# Proteins in photosynthetic membranes of wild-type Rhodopseudomonas palustris CGA009 (rows 1–376 of 1504)

Rhodopseudomonas palustris is a purple bacterium that captures light with reaction centre–light harvesting 1 (RC-LH1) complexes embedded in its internal membranes. Cells of the wild-type strain CGA009 were grown in the light, broken open, and their membranes collected by centrifugation, solubilised in detergent and digested for mass spectrometry. This strain is the parent of engineered lines used to study protein-W, a small subunit found in only a minority of RC-LH1 complexes.

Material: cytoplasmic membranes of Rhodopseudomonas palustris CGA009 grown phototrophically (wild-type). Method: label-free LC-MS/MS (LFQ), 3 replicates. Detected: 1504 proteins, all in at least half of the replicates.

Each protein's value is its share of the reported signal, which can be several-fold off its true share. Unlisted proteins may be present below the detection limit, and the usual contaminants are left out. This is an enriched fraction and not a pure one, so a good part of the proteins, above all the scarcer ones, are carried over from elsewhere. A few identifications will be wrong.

| symbol | protein | amount (ppm) |
| --- | --- | --- |
| RPA1495 | Uncharacterized protein | 55000 |
| puhA | H subunit of photosynthetic reaction center complex | 53000 |
| atpD | ATP synthase subunit beta | 42000 |
| glnA | Glutamine synthetase | 41000 |
| atpA | ATP synthase subunit alpha | 29000 |
| nifK | Nitrogenase molybdenum-iron protein beta chain | 27000 |
| nifD | Nitrogenase protein alpha chain | 23000 |
| groEL2 | Chaperonin GroEL 2 | 21000 |
| katG | Catalase-peroxidase | 18000 |
| nifH4 | Nitrogenase iron protein | 15000 |
| fixC | Protein FixC | 13000 |
| pufM | Reaction center protein M chain | 13000 |
| RPA1494 | Uncharacterized protein | 9400 |
| fixB | Electron transfer flavoprotein alpha chain protein fixB | 9300 |
| rpsA | Small ribosomal subunit protein bS1 | 9300 |
| fixA | Protein FixA | 8500 |
| RPA2297 | Flagellin | 8400 |
| groEL1 | Chaperonin GroEL 1 | 7600 |
| rplL | Large ribosomal subunit protein bL12 | 7200 |
| RPA1193 | Cytochrome b | 7200 |
| eno | Enolase | 7100 |
| rpoB | DNA-directed RNA polymerase subunit beta | 7000 |
| rpsD | Small ribosomal subunit protein uS4 | 6800 |
| ilvC | Ketol-acid reductoisomerase (NADP(+)) | 6400 |
| serA2 | D-3-phosphoglycerate dehydrogenase | 6100 |
| RPA3175 | propionyl-CoA carboxylase | 6100 |
| rpoC | DNA-directed RNA polymerase subunit beta' | 6000 |
| sdhA | Succinate dehydrogenase flavoprotein subunit | 5200 |
| tuf1 | Elongation factor Tu | 5200 |
| RPA4760 | Uncharacterized protein | 5000 |
| pccB | Propionyl-CoA carboxylase beta chain | 5000 |
| rplD | Large ribosomal subunit protein uL4 | 4900 |
| cisY | Citrate synthase | 4800 |
| rplC | Large ribosomal subunit protein uL3 | 4800 |
| hupA | HU family DNA-binding protein | 4700 |
| rpsB | Small ribosomal subunit protein uS2 | 4700 |
| pckA | Phosphoenolpyruvate carboxykinase (ATP) | 4700 |
| glnK2 | Nitrogen regulatory protein P-II | 4300 |
| atpH | ATP synthase subunit delta | 4300 |
| rplE | Large ribosomal subunit protein uL5 | 4000 |
| rplV | Large ribosomal subunit protein uL22 | 4000 |
| RPA2864 | Acetyltransferase component of pyruvate dehydrogenase complex | 3800 |
| lpdA | Dihydrolipoyl dehydrogenase | 3800 |
| rpoA | DNA-directed RNA polymerase subunit alpha | 3700 |
| RPA1051 | Pyruvate, phosphate dikinase | 3600 |
| RPA2866 | Pyruvate dehydrogenase E1 component subunit beta | 3600 |
| RPA2889 | Parvulin-like PPIase | 3600 |
| RPA2969 | Uncharacterized protein | 3600 |
| RPA2446 | aspartate transaminase | 3500 |
| rpsG | Small ribosomal subunit protein uS7 | 3500 |
| RPA3958 | Negative regulator of septation ring formation | 3500 |
| rplF | Large ribosomal subunit protein uL6 | 3400 |
| atpF1 | ATP synthase subunit b 1 | 3400 |
| atpF2 | ATP synthase subunit b 2 | 3300 |
| bchE | Magnesium-protoporphyrin IX monomethyl ester anaerobic oxidative cyclase | 3300 |
| pntA alpha | NAD(P) transhydrogenase subunit alpha part 1 | 3200 |
| rplO | Large ribosomal subunit protein uL15 | 3100 |
| rplJ | Large ribosomal subunit protein uL10 | 3100 |
| rpsF | Small ribosomal subunit protein bS6 | 3100 |
| mdh | Malate dehydrogenase | 3100 |
| RPA3822 | DUF1476 domain-containing protein | 3100 |
| rplB | Large ribosomal subunit protein uL2 | 3100 |
| rplY | Large ribosomal subunit protein bL25 | 3100 |
| rpsM | Small ribosomal subunit protein uS13 | 3100 |
| sucA | 2-oxoglutarate dehydrogenase E1 component | 3000 |
| rpsI | Small ribosomal subunit protein uS9 | 3000 |
| rplA | Large ribosomal subunit protein uL1 | 3000 |
| ahcY | Adenosylhomocysteinase | 2900 |
| atpG | ATP synthase gamma chain | 2900 |
| rplI | Large ribosomal subunit protein bL9 | 2900 |
| hflC | Protein HflC | 2900 |
| amtB1 | Ammonium transporter | 2900 |
| ybdE | CusA/CzcA family heavy metal efflux RND transporter | 2800 |
| fusA | Elongation factor G | 2800 |
| rpsH | Small ribosomal subunit protein uS8 | 2800 |
| hppA | K(+)-insensitive pyrophosphate-energized proton pump | 2600 |
| rplS | Large ribosomal subunit protein bL19 | 2600 |
| ctpA | Periplasmic carboxyl-terminal processing protease | 2500 |
| cbbG | Glyceraldehyde-3-phosphate dehydrogenase(GAPDH) | 2500 |
| dnaK | Chaperone protein DnaK | 2500 |
| sucB | Dihydrolipoyllysine-residue succinyltransferase component of 2-oxoglutarate dehydrogenase complex | 2400 |
| RPA0261 | Uncharacterized protein | 2400 |
| pnp | Polyribonucleotide nucleotidyltransferase | 2300 |
| RPA1510 | Alpha/beta fold hydrolase | 2300 |
| rho | Transcription termination factor Rho | 2300 |
| ccoP/fixP | Cbb3-type cytochrome c oxidase subunit | 2300 |
| rpsE | Small ribosomal subunit protein uS5 | 2300 |
| guaB | Inosine-5'-monophosphate dehydrogenase | 2300 |
| RPA2194 | Possible carbon-monoxide dehydrogenase large subunit | 2300 |
| hflK | Protein HflK | 2200 |
| hemB | Delta-aminolevulinic acid dehydratase | 2200 |
| rpsC | Small ribosomal subunit protein uS3 | 2200 |
| rpsS | Small ribosomal subunit protein uS19 | 2100 |
| RPA1975 | Periplasmic mannitol-binding protein, SmoM possible Trap-T transport system, dctP subunit | 2100 |
| RPA0818 | enoyl-CoA hydratase | 2100 |
| rpsL | Small ribosomal subunit protein uS12 | 2100 |
| RPA1442 | Possible uridine monophosphate kinase | 2100 |
| RPA1037 | Electron transfer flavoprotein-ubiquinone oxidoreductase | 2000 |
| ccoO/fixO | Cytochrome-c oxidase fixO chain | 2000 |
| atpC | ATP synthase epsilon chain | 2000 |
| RPA4050 | Aldolase/citrate lyase family protein | 2000 |
| RPA1192 | Ubiquinol-cytochrome c reductase iron-sulfur subunit | 2000 |
| cbbM | Ribulose bisphosphate carboxylase | 1900 |
| RPA1928 | 2Fe-2S iron-sulfur cluster-binding protein | 1900 |
| gltB | Glutamate synthase [NADPH] large chain | 1900 |
| yajC | Sec translocon accessory complex subunit YajC | 1900 |
| sdhB | Succinate dehydrogenase iron-sulfur subunit | 1900 |
| bamA | Outer membrane protein assembly factor BamA | 1900 |
| rplT | Large ribosomal subunit protein bL20 | 1900 |
| rplP | Large ribosomal subunit protein uL16 | 1800 |
| rplN | Large ribosomal subunit protein uL14 | 1800 |
| RPA3775 | MexW/MexI family multidrug efflux RND transporter permease subunit | 1800 |
| yidC | Membrane protein insertase YidC | 1800 |
| serC | phosphoserine transaminase | 1700 |
| secD | Protein translocase subunit SecD | 1600 |
| rpmB | Large ribosomal subunit protein bL28 | 1600 |
| mexC3 | RND multidrug efflux membrane fusion protein MexC | 1600 |
| RPA2801 | Collagen triple helix repeat | 1600 |
| cbbP | Phosphoribulokinase | 1600 |
| RPA3733 | SSD domain-containing protein | 1500 |
| RPA4137 | Phasin | 1500 |
| rplX | Large ribosomal subunit protein uL24 | 1500 |
| RPA2755 | DNA starvation/stationary phase protection protein | 1500 |
| rplK | Large ribosomal subunit protein uL11 | 1500 |
| bchM | Magnesium protoporphyrin IX methyltransferase | 1500 |
| RPA1179 | Beta-alanine-pyruvate transaminase | 1500 |
| RPA2051 | Orn/Lys/Arg decarboxylase N-terminal domain-containing protein | 1500 |
| RPA1441 | Molybdenum storage protein subunit alpha | 1500 |
| rplQ | Large ribosomal subunit protein bL17 | 1500 |
| pdhA | Pyruvate dehydrogenase E1 component subunit alpha | 1400 |
| dctP1 | TRAP transporter substrate-binding protein | 1400 |
| etfA | Electron transfer flavoprotein subunit alpha | 1400 |
| psd | Phosphatidylserine decarboxylase proenzyme | 1400 |
| infB | Translation initiation factor IF-2 | 1300 |
| asdB | Aspartate-semialdehyde dehydrogenase | 1300 |
| nuoG1 | NADH-quinone oxidoreductase | 1300 |
| rplM | Large ribosomal subunit protein uL13 | 1300 |
| RPA4092 | Uncharacterized protein | 1300 |
| RPA3097 | Ancillary SecYEG translocon subunit/Cell division coordinator CpoB TPR domain-containing protein | 1300 |
| pufL | Reaction center protein L chain | 1300 |
| fixX | Ferredoxin-like protein | 1300 |
| RPA2671 | FAD-dependent monoxygenase | 1300 |
| idh | Isocitrate dehydrogenase [NADP] | 1300 |
| RPA3488 | Probable periplasmic serine endoprotease DegP-like | 1300 |
| metK | Methionine adenosyltransferase | 1300 |
| rplW | Large ribosomal subunit protein uL23 | 1200 |
| rpsO | Small ribosomal subunit protein uS15 | 1200 |
| ubiE | Ubiquinone/menaquinone biosynthesis C-methyltransferase UbiE | 1200 |
| RPA0258 | Heme biosynthesis HemY N-terminal domain-containing protein | 1200 |
| nusA | Transcription termination/antitermination protein NusA | 1200 |
| sucC | Succinate--CoA ligase [ADP-forming] subunit beta | 1200 |
| cspA5 | Cold shock DNA binding protein | 1200 |
| alaS | Alanine--tRNA ligase | 1200 |
| argS | Arginine--tRNA ligase | 1200 |
| ubiH | UbiH protein, 2-octaprenyl-6-methoxyphenol 4-monoxygenase | 1200 |
| RPA2280 | DUF47 domain-containing protein | 1200 |
| RPA1705 | Possible 3-hydroxyacyl-CoA dehydrogenase type II | 1200 |
| etfB | Electron transfer flavoprotein subunit beta | 1100 |
| pal | Peptidoglycan-associated lipoprotein | 1100 |
| nuoD | NADH-quinone oxidoreductase subunit D | 1100 |
| mexD2 | Efflux pump membrane transporter | 1100 |
| RPA3770 | Phasin | 1100 |
| rpmD | Large ribosomal subunit protein uL30 | 1100 |
| pntB | NAD(P) transhydrogenase subunit beta | 1100 |
| acnA | Aconitate hydratase | 1000 |
| rpsT | Small ribosomal subunit protein bS20 | 1000 |
| glcB | Malate synthase G | 1000 |
| RPA4494 | CobQ/CobB/MinD/ParA nucleotide binding domain-containing protein | 1000 |
| rpsK | Small ribosomal subunit protein uS11 | 1000 |
| RPA3450 | methylmalonate-semialdehyde dehydrogenase (CoA acylating) | 1000 |
| nuoG2 | NADH-quinone oxidoreductase subunit G | 1000 |
| amtB2 | Ammonium transporter | 980 |
| RPA2657 | Endo-1,3-beta-glucanase btgC | 960 |
| RPA0761 | ABC transporter substrate-binding protein | 960 |
| RPA4357 | Accessory factor UbiK family protein | 950 |
| RPA0817 | Acetyl-CoA C-acetyltransferase | 910 |
| rplU | Large ribosomal subunit protein bL21 | 910 |
| carB | Carbamoyl phosphate synthase large chain | 910 |
| rpsJ | Small ribosomal subunit protein uS10 | 910 |
| RPA0257 | Mitochondrial inner membrane protein | 900 |
| accA | Acetyl-coenzyme A carboxylase carboxyl transferase subunit alpha | 900 |
| RPA4294 | CheA signal transduction histidine kinase | 890 |
| lon | Lon protease | 880 |
| RPA0303 | Tim44-like domain-containing protein | 870 |
| rpmA | Large ribosomal subunit protein bL27 | 860 |
| cbbT1 | Transketolase | 850 |
| crtI | Phytoene dehydrogenase | 840 |
| RPA3878 | Uncharacterized protein | 820 |
| rplR | Large ribosomal subunit protein uL18 | 810 |
| RPA0045 | Complex I NDUFA9 subunit family protein | 810 |
| RPA1573 | LemA family | 810 |
| cbbL | Ribulose bisphosphate carboxylase large chain | 810 |
| pheT | Phenylalanine--tRNA ligase beta subunit | 800 |
| RPA1961 | Efflux RND transporter permease subunit | 770 |
| RPA3746 | MMPL family transporter | 770 |
| lysC | Aspartokinase | 760 |
| ftsH | ATP-dependent zinc metalloprotease FtsH | 760 |
| urtA | Urea ABC transporter substrate-binding protein | 760 |
| purB | Adenylosuccinate lyase | 750 |
| argG | Argininosuccinate synthase | 740 |
| RPA0937 | Inositol-1-monophosphatase | 740 |
| rpsP | Small ribosomal subunit protein bS16 | 740 |
| gltD | Glutamate synthase (NADPH) small chain | 730 |
| ubiG | Ubiquinone biosynthesis O-methyltransferase | 720 |
| RPA4784 | OmpA family protein | 710 |
| exoN | UTP--glucose-1-phosphate uridylyltransferase | 710 |
| bchP | Geranylgeranyl diphosphate reductase | 700 |
| tal | Transaldolase | 700 |
| RPA0419 | Possible short chain dehydrogenase/reductase family member | 690 |
| groES2 | Co-chaperonin GroES 2 | 690 |
| leuB | 3-isopropylmalate dehydrogenase | 690 |
| RPA0531 | Beta-ketothiolase | 680 |
| ubiD | Carboxylyase-related protein | 680 |
| RPA0958 | 3-methylmercaptopropionyl-CoA dehydrogenase | 680 |
| rne | Ribonuclease E | 670 |
| RPA1612 | Acyl-CoA dehydrogenase | 670 |
| RPA3774 | FAD-dependent oxidoreductase | 670 |
| RPA4731 | DUF2125 domain-containing protein | 670 |
| ubiB | 2-polyprenylphenol 6-hydroxylase | 660 |
| fumA | Fumarate hydratase class I | 660 |
| secA | Protein translocase subunit SecA | 650 |
| RPA2221 | DUF499 domain-containing protein | 650 |
| RPA4395 | Short-chain fatty acyl-CoA regulator family protein | 640 |
| RPA0940 | Fructose-bisphosphate aldolase | 630 |
| RPA2691 | DUF88 | 630 |
| RPA0183 | DUF4337 domain-containing protein | 620 |
| lldA | Alpha-hydroxy acid oxidase | 620 |
| cbbA | Fructose-1,6-bisphosphate aldolase | 610 |
| tsf | Elongation factor Ts | 610 |
| RPA3221 | DegQ family serine endoprotease | 600 |
| glnA II | Glutamine synthetase | 600 |
| trpG | Anthranilate synthase | 600 |
| pucBA | Light-harvesting protein B-800-850 beta chain A | 600 |
| RPA1811 | enoyl-CoA hydratase | 600 |
| purA | Adenylosuccinate synthetase | 600 |
| RPA3137 | Endoribonuclease L-PSP | 590 |
| RPA1212 | Alpha/beta fold hydrolase | 590 |
| secF | Protein-export membrane protein SecF | 590 |
| RPA2927 | Lipoprotein-releasing ABC transporter permease subunit | 590 |
| RPA3915 | Flagellin | 590 |
| murG | UDP-N-acetylglucosamine--N-acetylmuramyl-(pentapeptide) pyrophosphoryl-undecaprenol N-acetylglucosamine transferase | 580 |
| adk | Adenylate kinase | 580 |
| RPA2018 | Alcohol dehydrogenase | 580 |
| RPA4389 | Small Conductance Mechanosensitive (MscS) Ion Channel | 570 |
| tig | Trigger factor | 570 |
| sucD | Succinate--CoA ligase [ADP-forming] subunit alpha | 570 |
| RPA2763 | O-acetylhomoserine aminocarboxypropyltransferase | 570 |
| RPA1982 | DUF2059 domain-containing protein | 550 |
| RPA1927 | Rubrerythrin diiron-binding domain-containing protein | 550 |
| ppk | Polyphosphate kinase | 550 |
| RPA0089 | Phasin family protein | 550 |
| rpmE | Large ribosomal subunit protein bL31 | 540 |
| RPA0530 | Polyhydroxyalkanoate synthesis repressor PhaR | 540 |
| nuoF1 | NADH-quinone oxidoreductase subunit F | 540 |
| rpsQ | Small ribosomal subunit protein uS17 | 530 |
| RPA3195 | Indolepyruvate ferredoxin oxidoreductase family protein | 530 |
| hpnE | Hydroxysqualene dehydroxylase | 530 |
| RPA3776 | Efflux RND transporter periplasmic adaptor subunit | 520 |
| RPA0792 | Uncharacterized protein | 520 |
| RPA1474 | Transmembrane protein | 520 |
| RPA2419 | Porin | 520 |
| RPA4185 | M3 family oligoendopeptidase | 520 |
| RPA3881 | TIM44-like domain-containing protein | 520 |
| RPA3037 | CreA | 520 |
| rpsR | Small ribosomal subunit protein bS18 | 510 |
| RPA1504 | DUF3422 domain-containing protein | 510 |
| ileS | Isoleucine--tRNA ligase | 510 |
| nuoF2 | NADH-quinone oxidoreductase subunit F | 510 |
| RPA0344 | Peptidase S10 | 500 |
| RPA0865 | Homospermidine synthase | 500 |
| RPA1307 | Class I SAM-dependent methyltransferase | 500 |
| ndk | Nucleoside diphosphate kinase | 500 |
| pta | Phosphate acetyltransferase | 490 |
| pyrD | Dihydroorotate dehydrogenase (quinone) | 490 |
| glyA1 | Serine hydroxymethyltransferase 1 | 490 |
| RPA0213 | OmpA family protein | 490 |
| RPA2186 | Possible 3-oxo-(Acyl) acyl carrier protein reductase | 490 |
| htpG | Chaperone protein HtpG | 490 |
| RPA1843 | DUF853 family protein | 490 |
| rpsN | Small ribosomal subunit protein uS14 | 480 |
| RPA3889 | Flagellar biosynthetic protein FliO | 480 |
| fabB | 3-oxoacyl-[acyl-carrier-protein] synthase 1 | 480 |
| trpB-1 | Tryptophan synthase beta chain | 480 |
| RPA2443 | Alkyl hydroperoxide reductase C | 480 |
| RPA4797 | ABC transporter, amino acid binding protein | 470 |
| RPA3412 | Patatin-like phospholipase domain | 470 |
| glnD | Bifunctional uridylyltransferase/uridylyl-removing enzyme | 470 |
| glgC | Glucose-1-phosphate adenylyltransferase | 470 |
| regR | ActR/PrrA/RegA family redox response regulator transcription factor | 470 |
| RPA1150 | Histidine--tRNA ligase | 460 |
| RPA4236 | ABC-type transport auxiliary lipoprotein family protein | 460 |
| RPA4206 | 3-hydroxybutyrate dehydrogenase | 460 |
| RPA2667 | Invasion associated locus B family protein | 460 |
| RPA3567 | DUF4403 family protein | 460 |
| groES1 | Co-chaperonin GroES 1 | 450 |
| gstA3 | glutathione transferase | 450 |
| cobS2 | Cobaltochelatase subunit CobS | 450 |
| plsX | Phosphate acyltransferase | 450 |
| glnK1 | Nitrogen regulatory protein P-II | 450 |
| rpoD | RNA polymerase sigma factor RpoD | 440 |
| valS | Valine--tRNA ligase | 440 |
| cycA | Cytochrome c' | 440 |
| ntrC | DNA-binding transcriptional regulator NtrC | 440 |
| RPA4054 | Possible acetolactate synthase large subunit | 430 |
| RPA1142 | Lipoprotein | 430 |
| RPA4057 | Glycosyltransferase family 2 protein | 430 |
| RPA3986 | lipopolysaccharide heptosyltransferase II | 430 |
| RPA1094 | glutaryl-CoA dehydrogenase (ETF) | 430 |
| cckA | histidine kinase | 420 |
| RPA4156 | 3-oxoadipate CoA-transferase subunit A | 420 |
| exoS/chvG | histidine kinase | 420 |
| dapD | 2,3,4,5-tetrahydropyridine-2,6-dicarboxylate N-succinyltransferase | 420 |
| RPA1260 | Universal stress protein | 420 |
| nifA | Nif-specific regulatory protein | 420 |
| raiA | Ribosome hibernation promoting factor | 420 |
| RPA4688 | Possible inner mitochondrial membrane protein Sco1p | 420 |
| RPA4402 | Sodium:proton exchanger | 410 |
| RPA0491 | Helicase-related protein | 410 |
| ppc | Phosphoenolpyruvate carboxylase | 410 |
| cbbS | Ribulose bisphosphate carboxylase small subunit | 410 |
| hisB | Imidazoleglycerol-phosphate dehydratase | 410 |
| mltG | Endolytic murein transglycosylase | 410 |
| hemE | Uroporphyrinogen decarboxylase | 410 |
| RPA0857 | Possible outer membrane protein | 410 |
| gatA | Glutamyl-tRNA(Gln) amidotransferase subunit A | 400 |
| RPA1929 | Probable periplasmic serine endoprotease DegP-like | 400 |
| ribP | Ribose-phosphate pyrophosphokinase | 400 |
| fur | Ferric uptake regulation protein | 390 |
| panB | 3-methyl-2-oxobutanoate hydroxymethyltransferase | 390 |
| RPA4349 | Uncharacterized protein | 380 |
| RPA1218 | ABC transporter periplasmic protein | 380 |
| RPA2580 | Protein-L-isoaspartate O-methyltransferase | 380 |
| nusG | Transcription termination/antitermination protein NusG | 380 |
| RPA1428 | MetQ/NlpA family ABC transporter substrate-binding protein | 380 |
| RPA0422 | D-glycerate dehydrogenase | 380 |
| RPA2539 | Acetyl-CoA carboxylase biotin carboxylase subunit | 370 |
| crtD | Methoxyneurosporene dehydrogenase | 370 |
| gltA | Possible pyridine nucleotide-linked oxidoreductase, possible glutamate synthase | 370 |
| RPA3983 | Nucleotide sugar epimerase/dehydratase | 370 |
| fixR1 | SDR family NAD(P)-dependent oxidoreductase | 370 |
| RPA3685 | Leucine aminopeptidase | 370 |
| wbpX | Glycosyltransferase family 1 protein | 370 |
| argJ | Arginine biosynthesis bifunctional protein ArgJ | 370 |
| RPA2452 | Penicillin-binding protein 1A | 360 |
| corA | Magnesium transport protein CorA | 350 |
| RPA4330 | DUF992 domain-containing protein | 350 |
| nuoE1 | NADH-quinone oxidoreductase subunit NuoE | 350 |
| TolQ | Tol-Pal system protein TolQ | 350 |
| rpmG | Large ribosomal subunit protein bL33 | 350 |
| RPA0233 | Citrate lyase beta chain (Acyl lyase subunit) (CitE) | 350 |
| pgk | Phosphoglycerate kinase | 350 |
| RPA2334 | YtxH domain-containing protein | 340 |
| fabF | 3-oxoacyl-[acyl-carrier-protein] synthase 2 | 340 |
| RPA1751 | ABC transporter ATP-binding protein | 340 |
| purH | Bifunctional purine biosynthesis protein PurH | 340 |
| RPA2019 | 3-oxoacyl-acyl carrier protein synthase II | 340 |
| RPA0919 | ABC transporter transmembrane domain-containing protein | 340 |
| glnB | Nitrogen regulatory protein P-II | 340 |
| RPA1837 | Methylmalonyl-CoA mutase subunit beta | 340 |
| RPA1798 | ABC transporter substrate-binding protein | 340 |
| RPA1038 | TPR repeat | 340 |
| RPA1259 | Cation-transporting P-type ATPase | 330 |
| RPA1673 | Probable phosphoketolase | 330 |
| atpB | ATP synthase subunit a | 330 |
| RPA1214 | ABC transporter ATP-binding protein | 330 |
| RPA2571 | NAD/FAD-binding protein | 330 |
| aatA | aspartate transaminase | 320 |
| ppsR2 | Transcriptional regulator PpsR | 320 |
| RPA0060 | TIGR02300 family protein | 320 |
| RPA2715 | MarR family winged helix-turn-helix transcriptional regulator | 320 |
| argK | LAO/AO transport system kinase | 320 |
| tolB | Tol-Pal system protein TolB | 320 |
| hisG | ATP phosphoribosyltransferase | 310 |
| mutB | Methylmalonyl-CoA mutase | 310 |
| infC | Translation initiation factor IF-3 | 310 |
| RPA0325 | Penicillin-binding protein activator | 310 |

Reaction centre H and M subunits rank near the top, alongside ATP synthase. Nitrogenase subunits (NifK, NifD, NifH) and the FixA, FixB and FixC electron-transfer proteins are also abundant, consistent with cells fixing nitrogen. Many soluble proteins such as glutamine synthetase, GroEL and ribosomal proteins are prominent, so this is a crude membrane fraction rather than a purified one.